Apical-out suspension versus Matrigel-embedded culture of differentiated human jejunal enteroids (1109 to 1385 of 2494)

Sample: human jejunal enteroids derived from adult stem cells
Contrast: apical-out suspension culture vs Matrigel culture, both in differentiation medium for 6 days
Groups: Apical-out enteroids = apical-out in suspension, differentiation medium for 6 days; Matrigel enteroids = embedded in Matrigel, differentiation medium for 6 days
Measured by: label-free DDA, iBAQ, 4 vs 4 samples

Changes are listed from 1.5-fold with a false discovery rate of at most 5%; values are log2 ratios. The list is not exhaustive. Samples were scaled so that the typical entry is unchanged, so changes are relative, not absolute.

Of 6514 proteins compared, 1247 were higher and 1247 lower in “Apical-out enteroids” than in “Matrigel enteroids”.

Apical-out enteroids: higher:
ATP2A3  +1.7, 4/4 agree
SNX15  +1.7, 4/4 agree
COX7A2L  +1.7, 3/3 agree
MAPKBP1  +1.7, 3/3 agree
SNX3  +1.7, 4/4 agree
DNAJB4  +1.7, 4/4 agree
CLSTN1  +1.7, 4/4 agree
LIPH  +1.7, 4/4 agree
NUB1  +1.7, 4/4 agree
VMA22  +1.7, 3/3 agree
ATP1B1  +1.7, 4/4 agree
IDH1  +1.7, 4/4 agree
RNF170  +1.7, 4/4 agree
WDR48  +1.7, 4/4 agree
LGALS4  +1.7, 4/4 agree
DECR1  +1.6, 4/4 agree
UGP2  +1.6, 4/4 agree
GDA  +1.6, 4/4 agree
KLC4  +1.6, 4/4 agree
CLU  +1.6, 4/4 agree
MGST3  +1.6, 4/4 agree
Tspan3  +1.6, 4/4 agree
LAMB2  +1.6, 4/4 agree
HADHB  +1.6, 4/4 agree
RAB6B  +1.6, 4/4 agree
MGLL  +1.6, 4/4 agree
SERPINB6  +1.6, 4/4 agree
ATP6V1D  +1.6, 4/4 agree
CMBL  +1.6, 4/4 agree
GALNS  +1.6, 4/4 agree
TAOK3  +1.6, 4/4 agree
DGKA  +1.6, 4/4 agree
TAPBP  +1.6, 4/4 agree
RABEP1  +1.6, 4/4 agree
CNST  +1.6, 4/4 agree
LPCAT3  +1.6, 4/4 agree
OPLAH  +1.6, 4/4 agree
TMEM135  +1.6, 4/4 agree
Prss23  +1.6, 4/4 agree
CDS1  +1.6, 4/4 agree
SEC24D  +1.6, 4/4 agree
PDLIM5  +1.6, 4/4 agree
SP100  +1.6, 4/4 agree
HYI  +1.6, 2/2 agree
Lgalsl  +1.6, 4/4 agree
COX5B  +1.6, 4/4 agree
ENDOG  +1.6, 4/4 agree
PRAP1  +1.6, 2/2 agree
MYO18A  +1.6, 4/4 agree
BLTP3B  +1.6, 3/3 agree
GHITM  +1.6, 4/4 agree
SDHAF4  +1.6, 3/3 agree
SELENBP1  +1.6, 4/4 agree
MYO6  +1.6, 4/4 agree
PRKCZ  +1.6, 4/4 agree
IL18  +1.6, 4/4 agree
ACADS  +1.6, 4/4 agree
MBOAT1  +1.5, 4/4 agree
TPMT  +1.5, 4/4 agree
MUC17  +1.5, 4/4 agree
SWAP70  +1.5, 4/4 agree
TSPAN8  +1.5, 4/4 agree
MGAT4B  +1.5, 4/4 agree
SFXN5  +1.5, 4/4 agree
HADHA  +1.5, 4/4 agree
TMEM106B  +1.5, 4/4 agree
NMRK1  +1.5, 4/4 agree
CDKN1A  +1.5, 4/4 agree
S100A10  +1.5, 4/4 agree
LGALS3  +1.5, 4/4 agree
TFG  +1.5, 4/4 agree
NDUFA6  +1.5, 4/4 agree
ARHGAP27  +1.5, 4/4 agree
SLC4A1  +1.5, 3/3 agree
Bnip3l  +1.5, 4/4 agree
VDAC1  +1.5, 4/4 agree
ANKRD13A  +1.5, 4/4 agree
PSMB10  +1.5, 4/4 agree
PLCB3  +1.5, 4/4 agree
RBM47  +1.5, 4/4 agree
ALDH1A3  +1.5, 4/4 agree
PAK1  +1.5, 4/4 agree
SYK  +1.5, 4/4 agree
CA2  +1.5, 4/4 agree
FGD4  +1.5, 4/4 agree
ATOX1  +1.5, 4/4 agree
Bet1  +1.5, 4/4 agree
COX7A2  +1.5, 4/4 agree
SLC25A46  +1.5, 4/4 agree
UGDH  +1.5, 4/4 agree
SLC27A2  +1.5, 4/4 agree
NHLRC3  +1.5, 4/4 agree
GSTK1  +1.5, 4/4 agree
ARFGAP3  +1.5, 4/4 agree
IMPDH1  +1.5, 4/4 agree
PGM2L1  +1.5, 4/4 agree
RETSAT  +1.5, 4/4 agree
GOSR2  +1.5, 4/4 agree
VPS37A  +1.5, 4/4 agree
CLDN3  +1.5, 4/4 agree
HNMT  +1.5, 4/4 agree
SMAD1  +1.4, 4/4 agree
SCP2  +1.4, 4/4 agree
MAP3K2  +1.4, 4/4 agree
CAPN5  +1.4, 4/4 agree
CD40  +1.4, 3/3 agree
HDHD3  +1.4, 4/4 agree
TSPAN1  +1.4, 4/4 agree
FCHO2  +1.4, 4/4 agree
TPRN  +1.4, 4/4 agree
CLIC6  +1.4, 4/4 agree
MOB2  +1.4, 4/4 agree
LASP1  +1.4, 4/4 agree
C19orf12  +1.4, 2/2 agree
ASAH1  +1.4, 4/4 agree
XYLB  +1.4, 4/4 agree
PRDX5  +1.4, 4/4 agree
DDHD2  +1.4, 4/4 agree
WASHC2A  +1.4, 4/4 agree
SLC44A2  +1.4, 4/4 agree
SNX9  +1.4, 4/4 agree
CLYBL  +1.4, 4/4 agree
ANK3  +1.4, 4/4 agree
PYROXD1  +1.4, 4/4 agree
YIF1A  +1.4, 4/4 agree
COA3  +1.4, 4/4 agree
SEC24A  +1.4, 4/4 agree
ACP2  +1.4, 4/4 agree
COL14A1  +1.4, 4/4 agree
GLUD1/GLUD2  +1.4, 4/4 agree
PLEKHA7  +1.4, 4/4 agree
OCLN  +1.4, 4/4 agree
VAPA  +1.4, 4/4 agree
TGM2  +1.4, 4/4 agree
RNF213  +1.4, 4/4 agree
BDH1  +1.4, 4/4 agree
DPEP1  +1.4, 4/4 agree
SLC35D1  +1.4, 4/4 agree

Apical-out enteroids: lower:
DDX52  -1.6, 4/4 agree
RBM19  -1.6, 4/4 agree
TFB1M  -1.6, 4/4 agree
KDM1A  -1.6, 4/4 agree
TPBG  -1.6, 4/4 agree
POGLUT3  -1.6, 3/3 agree
MTA2  -1.6, 4/4 agree
MAGED2  -1.6, 4/4 agree
NAP1L1  -1.6, 4/4 agree
SRP9  -1.6, 4/4 agree
CCDC12  -1.6, 4/4 agree
NUDC  -1.6, 4/4 agree
EPHA2  -1.6, 4/4 agree
LAMA1  -1.5, 4/4 agree
Prps1  -1.5, 4/4 agree
TRAF2  -1.5, 4/4 agree
GGCX  -1.5, 4/4 agree
TAOK1  -1.5, 4/4 agree
OTUB2  -1.5, 3/3 agree
YBX3  -1.5, 4/4 agree
CDK1  -1.5, 4/4 agree
CHD1L  -1.5, 4/4 agree
SRPK1  -1.5, 4/4 agree
UQCC2  -1.5, 4/4 agree
EEPD1  -1.5, 4/4 agree
PAFAH1B2  -1.5, 4/4 agree
BIN1  -1.5, 4/4 agree
GRSF1  -1.5, 4/4 agree
EXOSC6  -1.5, 4/4 agree
Abce1  -1.5, 4/4 agree
Psme3  -1.5, 4/4 agree
Clp1  -1.5, 4/4 agree
HMGB3  -1.5, 4/4 agree
CST3  -1.5, 4/4 agree
RPA2  -1.5, 4/4 agree
HMBS  -1.5, 4/4 agree
METTL26  -1.5, 4/4 agree
PARP1  -1.5, 4/4 agree
PXK  -1.5, 3/3 agree
GLG1  -1.5, 4/4 agree
EXOSC9  -1.5, 4/4 agree
PDCD11  -1.5, 4/4 agree
ERI1  -1.5, 4/4 agree
WDR70  -1.5, 4/4 agree
KLC1  -1.5, 4/4 agree
THOC3  -1.5, 4/4 agree
FAF1  -1.5, 4/4 agree
PIK3AP1  -1.5, 4/4 agree
HAUS7  -1.5, 3/3 agree
WRNIP1  -1.5, 4/4 agree
JAK1  -1.5, 4/4 agree
APOBEC3C  -1.5, 4/4 agree
ANKRD22  -1.5, 4/4 agree
HIF1AN  -1.5, 4/4 agree
SETD3  -1.5, 4/4 agree
MRPL27  -1.5, 4/4 agree
LEO1  -1.5, 4/4 agree
RANGRF  -1.5, 4/4 agree
TRMT1L  -1.5, 4/4 agree
Ube2e1  -1.5, 4/4 agree
RRP15  -1.5, 4/4 agree
ELP1  -1.5, 4/4 agree
MGME1  -1.5, 4/4 agree
LSM14B  -1.5, 4/4 agree
CSTF3  -1.5, 4/4 agree
DNAAF5  -1.5, 4/4 agree
EIF4E2  -1.5, 4/4 agree
RBBP5  -1.5, 4/4 agree
MPO  -1.4, 3/3 agree
TRIM56  -1.4, 4/4 agree
GSK3B  -1.4, 4/4 agree
MBLAC2  -1.4, 4/4 agree
RANBP6  -1.4, 4/4 agree
NRDC  -1.4, 4/4 agree
EXOSC7  -1.4, 4/4 agree
EXOSC2  -1.4, 4/4 agree
HSPBP1  -1.4, 4/4 agree
FBXO22  -1.4, 4/4 agree
ERCC4  -1.4, 4/4 agree
CLASP2  -1.4, 4/4 agree
PYGL  -1.4, 4/4 agree
TFAM  -1.4, 4/4 agree
ABT1  -1.4, 3/3 agree
NOM1  -1.4, 4/4 agree
PFKM  -1.4, 4/4 agree
MYEF2  -1.4, 4/4 agree
CHAMP1  -1.4, 4/4 agree
PRPS2  -1.4, 4/4 agree
BTF3  -1.4, 4/4 agree
QSOX1  -1.4, 4/4 agree
DHX32  -1.4, 4/4 agree
ZMYM4  -1.4, 4/4 agree
DNAJC9  -1.4, 4/4 agree
EXOSC10  -1.4, 4/4 agree
RIN1  -1.4, 4/4 agree
SP1  -1.4, 4/4 agree
GLDC  -1.4, 4/4 agree
ZC3H13  -1.4, 4/4 agree
FOSL2  -1.4, 4/4 agree
PM20D2  -1.4, 4/4 agree
LYAR  -1.4, 4/4 agree
GLT8D1  -1.4, 4/4 agree
GFM2  -1.4, 4/4 agree
CHLSN  -1.4, 4/4 agree
HK1  -1.4, 4/4 agree
S100A16  -1.4, 4/4 agree
EXOSC8  -1.4, 4/4 agree
UNC119B  -1.4, 4/4 agree
PTRH2  -1.4, 4/4 agree
METAP1  -1.4, 4/4 agree
TBCB  -1.4, 4/4 agree
TPPP3  -1.4, 4/4 agree
CXorf38  -1.4, 4/4 agree
MED24  -1.4, 4/4 agree
CHMP7  -1.4, 4/4 agree
PSMG2  -1.4, 4/4 agree
SNRPB2  -1.4, 3/3 agree
Rbbp7  -1.4, 4/4 agree
IDI1  -1.3, 4/4 agree
CEBPZ  -1.3, 4/4 agree
TRIM28  -1.3, 4/4 agree
C8orf33  -1.3, 4/4 agree
SUPT16H  -1.3, 4/4 agree
SCAF1  -1.3, 4/4 agree
POGZ  -1.3, 4/4 agree
MED20  -1.3, 3/3 agree
UTRN  -1.3, 4/4 agree
GTF2E1  -1.3, 4/4 agree
STK10  -1.3, 4/4 agree
GTF2I  -1.3, 4/4 agree
TUBG1/TUBG2  -1.3, 4/4 agree
VEZF1  -1.3, 4/4 agree
CHD4  -1.3, 4/4 agree
Fam120c  -1.3, 4/4 agree
DNAJC10  -1.3, 4/4 agree
TRMT112  -1.3, 4/4 agree
MRPS23  -1.3, 4/4 agree
DPF2  -1.3, 4/4 agree
EMC4  -1.3, 4/4 agree